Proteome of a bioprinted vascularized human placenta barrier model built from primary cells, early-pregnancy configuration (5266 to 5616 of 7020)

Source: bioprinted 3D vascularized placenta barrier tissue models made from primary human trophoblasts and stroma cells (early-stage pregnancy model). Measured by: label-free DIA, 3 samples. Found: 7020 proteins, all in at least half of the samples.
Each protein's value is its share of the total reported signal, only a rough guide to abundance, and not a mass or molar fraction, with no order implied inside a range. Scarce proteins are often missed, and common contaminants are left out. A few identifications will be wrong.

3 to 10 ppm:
Gene name	Protein
AAGAB	Alpha- and gamma-adaptin-binding protein p34
ABCC12	ATP-binding cassette sub-family C member 12
ABHD6	Monoacylglycerol lipase ABHD6
ACAD10	Acyl-CoA dehydrogenase family member 10
ACADS	Short-chain specific acyl-CoA dehydrogenase, mitochondrial
ACOT8	Acyl-coenzyme A thioesterase 8
ACVRL1	Activin receptor type-1-like
AFF4	AF4/FMR2 family member 4
AP1S2	AP-1 complex subunit sigma-2
AP4E1	AP-4 complex subunit epsilon-1
APBB1	Amyloid beta precursor protein binding family B member 1
ARHGAP26	Rho GTPase-activating protein 26
ARHGEF11	Rho guanine nucleotide exchange factor 11
ARK2N	Protein ARK2N
ARL15	ADP-ribosylation factor-like protein 15
ARL6IP4	ADP-ribosylation factor-like protein 6-interacting protein 4
ARPIN	Arpin
ATG101	Autophagy-related protein 101
ATP4A	Potassium-transporting ATPase alpha chain 1
ATP7A	Copper-transporting ATPase 1
ATP7B	Copper-transporting ATPase 2
ATP9A	Probable phospholipid-transporting ATPase IIA
BAG4	BAG family molecular chaperone regulator 4
BNIP3	BCL2/adenovirus E1B 19 kDa protein-interacting protein 3
BOD1L1	Biorientation of chromosomes in cell division protein 1-like 1
BUB1B	Mitotic checkpoint serine/threonine-protein kinase BUB1 beta
CA9	Carbonic anhydrase 9
CALCRL	Calcitonin gene-related peptide type 1 receptor
CASTOR1	Cytosolic arginine sensor for mTORC1 subunit 1
CBX5	Chromobox protein homolog 5
CCDC134	Coiled-coil domain-containing protein 134
CCDC167	Coiled-coil domain-containing protein 167
CCM2	Cerebral cavernous malformations 2 protein
CCND3	G1/S-specific cyclin-D3
CDC34	Ubiquitin-conjugating enzyme E2 R1
CDK7	Cyclin-dependent kinase 7
CDK9	Cyclin-dependent kinase 9
CDKN1C	Cyclin-dependent kinase inhibitor 1C
CEBPB	CCAAT/enhancer-binding protein beta
CEP170B	Centrosomal protein of 170 kDa protein B
CES2	Cocaine esterase
CHMP2A	Charged multivesicular body protein 2a
CHSY1	Chondroitin sulfate synthase 1
CLCN5	H(+)/Cl(-) exchange transporter 5
CLDN6	Claudin-6
CLMN	Calmin
CLMP	CXADR-like membrane protein
COMMD8	COMM domain-containing protein 8
COX11	Cytochrome c oxidase assembly protein COX11, mitochondrial
COX15	Heme A synthase COX15
CPA4	Carboxypeptidase A4
CPM	Carboxypeptidase M
CPTP	Ceramide-1-phosphate transfer protein
CRYBG3	Very large A-kinase anchor protein
CTCF	Transcriptional repressor CTCF
CWC27	Spliceosome-associated protein CWC27 homolog
CYP1A1	Cytochrome P450 1A1
DAP	Death-associated protein 1
DCAF6	DDB1- and CUL4-associated factor 6
DDX55	ATP-dependent RNA helicase DDX55
DEGS2	Sphingolipid delta(4)-desaturase/C4-monooxygenase DES2
DES	Desmin
DIAPH3	Protein diaphanous homolog 3
DIMT1	Dimethyladenosine transferase
DMAP1	DNA methyltransferase 1-associated protein 1
DNAJB14	DnaJ homolog subfamily B member 14
DNM3	Dynamin-3
DPH6	Diphthine--ammonia ligase
DPY19L4	Probable C-mannosyltransferase DPY19L4
DSN1	Kinetochore-associated protein DSN1 homolog
DTNBP1	Dysbindin
DYRK1A	Dual specificity tyrosine-phosphorylation-regulated kinase 1A
ECD	Protein ecdysoneless homolog
EDRF1	Erythroid differentiation-related factor 1
EFCAB14	EF-hand calcium-binding domain-containing protein 14
EIF2AK3	Eukaryotic translation initiation factor 2-alpha kinase 3
EMC10	ER membrane protein complex subunit 10
EML5	Echinoderm microtubule-associated protein-like 5
ENPP2	Autotaxin
EPM2AIP1	EPM2A-interacting protein 1
EPN1	Epsin-1
ERVW-1	Syncytin-1
ESPL1	Separin
EXD2	Exonuclease 3'-5' domain-containing protein 2
EXT1	Exostosin-1
EYA3	Protein phosphatase EYA3
FAH	Fumarylacetoacetase
FAM210B	Protein FAM210B, mitochondrial
FAM234A	Protein FAM234A
FARP2	FERM, ARHGEF and pleckstrin domain-containing protein 2
FCHSD1	F-BAR and double SH3 domains protein 1
FCHSD2	F-BAR and double SH3 domains protein 2
FLYWCH2	FLYWCH family member 2
GDAP2	Ganglioside-induced differentiation-associated protein 2
GMEB1	Glucocorticoid modulatory element-binding protein 1
GNA12	Guanine nucleotide-binding protein subunit alpha-12
GRAMD1A	Protein Aster-A
GRAMD2B	GRAM domain-containing protein 2B
GTF2H1	General transcription factor IIH subunit 1
GTPBP6	Putative GTP-binding protein 6
GUF1	Translation factor GUF1, mitochondrial
HCLS1	Hematopoietic lineage cell-specific protein
HDHD3	Haloacid dehalogenase-like hydrolase domain-containing protein 3
HEG1	Protein HEG homolog 1
HMBS	Porphobilinogen deaminase
HOMER3	Homer protein homolog 3
HOOK2	Protein Hook homolog 2
HSD17B8	(3R)-3-hydroxyacyl-CoA dehydrogenase
HUS1	Checkpoint protein HUS1
HYAL2	Hyaluronidase-2
IL17RA	Interleukin-17 receptor A
IL33	Interleukin-33
INTS12	Integrator complex subunit 12
INTS8	Integrator complex subunit 8
INTS9	Integrator complex subunit 9
ITGA11	Integrin alpha-11
KANK3	KN motif and ankyrin repeat domain-containing protein 3
KCTD10	BTB/POZ domain-containing adapter for CUL3-mediated RhoA degradation protein 3
KIF14	Kinesin-like protein KIF14
KIF21A	Kinesin-like protein KIF21A
KIF23	Kinesin-like protein KIF23
KIF3B	Kinesin-like protein KIF3B
KIRREL1	Kin of IRRE-like protein 1
KIT	Mast/stem cell growth factor receptor Kit
KRI1	Protein KRI1 homolog
LGALSL	Galectin-related protein
LMTK2	Serine/threonine-protein kinase LMTK2
LRIF1	Ligand-dependent nuclear receptor-interacting factor 1
LTV1	Protein LTV1 homolog
MAN2A2	Alpha-mannosidase 2x
MANSC1	MANSC domain-containing protein 1
MAP1LC3A	Microtubule-associated protein 1 light chain 3 alpha
MAP3K2	Mitogen-activated protein kinase kinase kinase 2
MAPK8	Mitogen-activated protein kinase 8
MARS2	Methionine--tRNA ligase, mitochondrial
METTL5	rRNA N(6)-adenosine-methyltransferase METTL5
MFSD6	Major facilitator superfamily domain-containing protein 6
MGME1	Mitochondrial genome maintenance exonuclease 1
MINDY2	Ubiquitin carboxyl-terminal hydrolase MINDY-2
MIS12	Protein MIS12 homolog
MKLN1	Muskelin
MKRN2	E3 ubiquitin-protein ligase makorin-2
MLH1	DNA mismatch repair protein Mlh1
MLST8	Target of rapamycin complex subunit LST8
MMAA	Methylmalonic aciduria type A protein, mitochondrial
MON1B	Vacuolar fusion protein MON1 homolog B
MRPL43	Large ribosomal subunit protein mL43
MRPL9	Large ribosomal subunit protein bL9m
MRPS33	Small ribosomal subunit protein mS33
MT2A	Metallothionein-2
MTARC2	Mitochondrial amidoxime reducing component 2
MTCL1	Microtubule cross-linking factor 1
MTHFR	Methylenetetrahydrofolate reductase (NADPH)
MTMR3	Phosphatidylinositol-3,5-bisphosphate 3-phosphatase MTMR3
MTPN	Myotrophin
MTX3	Metaxin-3
MYCT1	Myc target protein 1
MYL9	Myosin regulatory light polypeptide 9
MYLK4	Myosin light chain kinase family member 4
NAT14	Probable N-acetyltransferase 14
NDUFA3	NADH dehydrogenase [ubiquinone] 1 alpha subcomplex subunit 3
NDUFA8	NADH dehydrogenase [ubiquinone] 1 alpha subcomplex subunit 8
NDUFAF1	Complex I intermediate-associated protein 30, mitochondrial
NECTIN3	Nectin-3
NEGR1	Neuronal growth regulator 1
NFKBIB	NF-kappa-B inhibitor beta
NGDN	Neuroguidin
NHERF2	Na(+)/H(+) exchange regulatory cofactor NHE-RF2
NOP14	Nucleolar protein 14
NOSIP	Nitric oxide synthase-interacting protein
NOSTRIN	Nostrin
NSUN5	28S rRNA (cytosine-C(5))-methyltransferase
NUFIP2	FMR1-interacting protein NUFIP2
NUP153	Nuclear pore complex protein Nup153
NUP210	Nuclear pore membrane glycoprotein 210
OAF	Out at first protein homolog
PAG1	Phosphoprotein associated with glycosphingolipid-enriched microdomains 1
PARG	Poly(ADP-ribose) glycohydrolase
PCM1	Pericentriolar material 1 protein
PDE8A	High affinity cAMP-specific and IBMX-insensitive 3',5'-cyclic phosphodiesterase 8A
PEX5	Peroxisomal targeting signal 1 receptor
PHKA2	Phosphorylase b kinase regulatory subunit alpha, liver isoform
PIKFYVE	1-phosphatidylinositol 3-phosphate 5-kinase
PITPNC1	Cytoplasmic phosphatidylinositol transfer protein 1
PKD2	Polycystin-2
PLBD1	Phospholipase B-like 1
PLEKHA8	Pleckstrin homology domain-containing family A member 8
PLXDC2	Plexin domain-containing protein 2
POLDIP3	Polymerase delta-interacting protein 3
POLR1F	DNA-directed RNA polymerase I subunit RPA43
PRXL2B	Prostamide/prostaglandin F synthase
PSG6	Pregnancy-specific beta-1-glycoprotein 6
PSTPIP2	Proline-serine-threonine phosphatase-interacting protein 2
PTPRG	Receptor-type tyrosine-protein phosphatase gamma
PXDC1	PX domain-containing protein 1
RABIF	Guanine nucleotide exchange factor MSS4
RABL2A	Rab-like protein 2A
RALGPS2	Ras-specific guanine nucleotide-releasing factor RalGPS2
RASGRF2	Ras-specific guanine nucleotide-releasing factor 2
RBPJ	Recombining binding protein suppressor of hairless
REEP6	Receptor expression-enhancing protein 6
REL	Proto-oncogene c-Rel
RELB	Transcription factor RelB
RGS19	Regulator of G-protein signaling 19
RHOF	Rho-related GTP-binding protein RhoF
RIOX2	Ribosomal oxygenase 2
RNF114	E3 ubiquitin-protein ligase RNF114
RNF126	E3 ubiquitin-protein ligase RNF126
RNF13	E3 ubiquitin-protein ligase RNF13
RNF34	E3 ubiquitin-protein ligase RNF34
RPIA	Ribose-5-phosphate isomerase
RPL22L1	Ribosomal protein eL22-like
RPS6KC1	Ribosomal protein S6 kinase delta-1
RRAD	GTP-binding protein RAD
RUFY3	Protein RUFY3
RYBP	RING1 and YY1-binding protein
S100A9	Protein S100-A9
SCAF8	SR-related and CTD-associated factor 8
SCAPER	S phase cyclin A-associated protein in the endoplasmic reticulum
SCD5	Stearoyl-CoA desaturase 5
SCLY	Selenocysteine lyase
SECISBP2L	Selenocysteine insertion sequence-binding protein 2-like
SETD7	Histone-lysine N-methyltransferase SETD7
SF3B4	Splicing factor 3B subunit 4
SH3D19	SH3 domain-containing protein 19
SH3TC1	SH3 domain and tetratricopeptide repeat-containing protein 1
SHROOM4	Protein Shroom4
SIRT6	NAD-dependent protein deacylase sirtuin-6
SLC12A7	Solute carrier family 12 member 7
SLC25A19	Mitochondrial thiamine pyrophosphate carrier
SLC30A6	Zinc transporter 6
SLC35A1	CMP-sialic acid transporter
SLC4A2	Anion exchange protein 2
SLC52A2	Solute carrier family 52, riboflavin transporter, member 2
SMAD3	Mothers against decapentaplegic homolog 3
SMARCD1	SWI/SNF-related matrix-associated actin-dependent regulator of chromatin subfamily D member 1
SP6	Transcription factor Sp6
SPC25	Kinetochore protein Spc25
SPHK1	Sphingosine kinase 1
SRBD1	S1 RNA-binding domain-containing protein 1
ST14	Suppressor of tumorigenicity 14 protein
STXBP6	Syntaxin-binding protein 6
SVEP1	Sushi, von Willebrand factor type A, EGF and pentraxin domain-containing protein 1
TANC2	Protein TANC2
TAX1BP1	Tax1-binding protein 1
TBPL1	TATA box-binding protein-like 1
TDP1	Tyrosyl-DNA phosphodiesterase 1
TDRP	Testis development-related protein
TEAD3	Transcriptional enhancer factor TEF-5
TFAP2A	Transcription factor AP-2-alpha
TIMM9	Mitochondrial import inner membrane translocase subunit Tim9
TLR3	Toll-like receptor 3
TM2D1	TM2 domain-containing protein 1
TMEM51	Transmembrane protein 51
TMLHE	Trimethyllysine dioxygenase, mitochondrial
TPST1	Protein-tyrosine sulfotransferase 1
TRIR	Telomerase RNA component interacting RNase
TRMT112	Multifunctional methyltransferase subunit TRM112-like protein
TRPC4AP	Short transient receptor potential channel 4-associated protein
TTC17	Tetratricopeptide repeat protein 17
TTC28	Tetratricopeptide repeat protein 28
TTC5	Tetratricopeptide repeat protein 5
TTN	Titin
TUBGCP5	Gamma-tubulin complex component 5
TUBGCP6	Gamma-tubulin complex component 6
UBE2G2	Ubiquitin-conjugating enzyme E2 G2
UBFD1	Ubiquitin domain-containing protein UBFD1
UBL3	Ubiquitin-like protein 3
UXT	Protein UXT
VEPH1	Ventricular zone-expressed PH domain-containing protein homolog 1
VSIR	V-type immunoglobulin domain-containing suppressor of T-cell activation
VWA1	von Willebrand factor A domain-containing protein 1
WDR81	WD repeat-containing protein 81
XYLB	Xylulose kinase
YPEL5	Protein yippee-like 5
ZDHHC3	Palmitoyltransferase ZDHHC3
ZER1	Protein zer-1 homolog
ZMYM4	Zinc finger MYM-type protein 4
ZYG11B	Protein zyg-11 homolog B

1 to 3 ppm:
Gene name	Protein name
ALG12	Dol-P-Man:Man(7)GlcNAc(2)-PP-Dol alpha-1,6-mannosyltransferase
ANGPTL3	Angiopoietin-related protein 3
AP4B1	AP-4 complex subunit beta-1
AP5B1	AP-5 complex subunit beta-1
ARL6	ADP-ribosylation factor-like protein 6
ATP13A2	Polyamine-transporting ATPase 13A2
BCL2L2	Bcl-2-like protein 2
C19orf12	Protein C19orf12
C7orf25	UPF0415 protein C7orf25
CAV2	Caveolin-2
CCDC50	Coiled-coil domain-containing protein 50
CDC42EP4	Cdc42 effector protein 4
CIB1	Calcium and integrin-binding protein 1
CMTM4	CKLF-like MARVEL transmembrane domain-containing protein 4
CRADD	Death domain-containing protein CRADD
CSNK1E	Casein kinase I isoform epsilon
CYB5R4	Cytochrome b5 reductase 4
DLG5	Disks large homolog 5
EDEM2	ER degradation-enhancing alpha-mannosidase-like protein 2
ENDOU	Uridylate-specific endoribonuclease
GARRE1	Granule associated Rac and RHOG effector protein 1
GPR180	Integral membrane protein GPR180
HELZ	Probable helicase with zinc finger domain
ICA1	Islet cell autoantigen 1
INPP5K	Inositol polyphosphate 5-phosphatase K
KCTD21	BTB/POZ domain-containing protein KCTD21
KLHL42	Kelch-like protein 42
LRCH3	DISP complex protein LRCH3
MED1	Mediator of RNA polymerase II transcription subunit 1
MIX23	Protein MIX23
MPG	DNA-3-methyladenine glycosylase
NADK	NAD kinase
NELFA	Negative elongation factor A
NOL10	Nucleolar protein 10
NRDE2	Nuclear exosome regulator NRDE2
NUS1	Dehydrodolichyl diphosphate synthase complex subunit NUS1
OARD1	ADP-ribose glycohydrolase OARD1
OSCP1	Protein OSCP1
P3H2	Prolyl 3-hydroxylase 2
PDK3	[Pyruvate dehydrogenase (acetyl-transferring)] kinase isozyme 3, mitochondrial
PEAK1	Inactive tyrosine-protein kinase PEAK1
PEX3	Peroxisomal biogenesis factor 3
POLR3E	DNA-directed RNA polymerase III subunit RPC5
PRMT9	Protein arginine N-methyltransferase 9
PTK2B	Protein-tyrosine kinase 2-beta
PUM2	Pumilio homolog 2
PYGM	Glycogen phosphorylase, muscle form
RAB28	Ras-related protein Rab-28
RAD51C	DNA repair protein RAD51 homolog 3
RBM3	RNA-binding protein 3
RFX1	MHC class II regulatory factor RFX1
RHBDD2	Rhomboid domain-containing protein 2
RNASEH2A	Ribonuclease H2 subunit A
RNF7	RING-box protein 2
RRP8	Ribosomal RNA-processing protein 8
SEMG1	Semenogelin-1
SESN1	Sestrin-1
SFT2D2	Vesicle transport protein SFT2B
SLC4A4	Electrogenic sodium bicarbonate cotransporter 1
SLIT1	Slit homolog 1 protein
SNW1	SNW domain-containing protein 1
STARD4	StAR-related lipid transfer protein 4
STX2	Syntaxin-2
SYAP1	Synapse-associated protein 1
TBC1D8	TBC1 domain family member 8
TNFAIP6	Tumor necrosis factor-inducible gene 6 protein
TRPM4	Transient receptor potential cation channel subfamily M member 4
TSC22D4	TSC22 domain family protein 4
UBE2D2	Ubiquitin-conjugating enzyme E2 D2
UBE2G1	Ubiquitin-conjugating enzyme E2 G1
WDR45B	WD repeat domain phosphoinositide-interacting protein 3
ZNF330	Zinc finger protein 330